# EIF2S3 – Eukaryotic translation initiation factor 2 subunit 3 in Sus scrofa

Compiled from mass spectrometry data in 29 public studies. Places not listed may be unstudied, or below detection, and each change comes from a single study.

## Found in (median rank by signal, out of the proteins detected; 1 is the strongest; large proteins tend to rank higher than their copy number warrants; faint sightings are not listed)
  pancreas — no. 540 of 6500 (2 studies, 400 to 680)
  pancreatic ductal organoids — no. 660 of 8300 (1 study)
  IPEC-J2 cells — no. 390 of 2000 (1 study)
  IPEC-J2 cells (Sus scrofa with Salmonella enterica) — no. 420 of 2100 (1 study)
  airway leukocytes — no. 480 of 2400 (1 study)
  liver — no. 810 of 5600 (1 study)
  lung lower lobe — no. 630 of 3200 (1 study)
  lung upper lobe — no. 610 of 2900 (1 study)
  adenohypophysis — no. 630 of 2600 (1 study)
  heart — no. 570 of 2000 (2 studies, 430 to 700)
  oocytes — no. 540 of 1700 (1 study)
  proximal colon — no. 810 of 3500 (1 study)
  lung — no. 690 of 2400 (1 study)
  granulosa cells — no. 870 of 3700 (2 studies, 400 to 1300)
  muscle satellite cells — no. 820 of 2700 (1 study)
  skeletal muscle — no. 740 of 2100 (3 studies, 550 to 1100)
  liver — no. 650 of 1500 (1 study)
  anterior pituitary cells — no. 1400 of 6400 (1 study)
  skeletal muscle (thigh) — no. 730 of 1700 (1 study)
  skeletal muscle (upper arm) — no. 730 of 1600 (1 study)
  triceps brachii muscle — no. 590 of 950 (1 study)
  cecum — no. 1200 of 3500 (1 study)
  endometrium — no. 1500 of 5100 (1 study)
  distal colon — no. 1300 of 3200 (1 study)
  small intestine submucosa — no. 850 of 1300 (1 study)
  jejunum — no. 1400 of 3500 (1 study)
  glomerulus — no. 880 of 1400 (1 study)
  artery — no. 1100 of 2100 (1 study)
  kidney — no. 1500 of 3300 (1 study)
  stomach pylorus — no. 1500 of 3000 (1 study)
  breast — no. 1200 of 2200 (1 study)
  peripheral blood mononuclear cells — no. 1400 of 2800 (1 study)
  lung — no. 1900 of 4600 (1 study)
  duodenum — no. 2100 of 3500 (1 study)
  cerebral cortex — no. 3000 of 4600 (1 study)
  caudate nucleus — no. 3400 of 5100 (1 study)
  pituitary gland — no. 4100 of 6400 (1 study)

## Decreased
  240 days vs 60 days of age — backfat of Ningxiang barrow pigs — 1.4× (n=3)
  360 days vs 60 days of age — backfat of Ningxiang barrow pigs — 1.4× (n=3)
  abdominal sepsis with early APRV vs sham laparotomy — blood plasma of female Yorkshire pigs depleted of abundant proteins, 36 h into the experiment — 2.1× (n=4)